## Cavia porcellus KH domain-containing protein (H0V4H8)

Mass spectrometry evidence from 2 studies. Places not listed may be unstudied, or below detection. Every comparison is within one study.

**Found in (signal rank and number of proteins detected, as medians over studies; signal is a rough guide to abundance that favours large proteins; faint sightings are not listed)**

- retina: #320 of 6600 (1 study)
- choroid: #640 of 6700 (1 study)
- cochlea: #320 of 1300 (1 study)
- sclera: #750 of 6100 (1 study)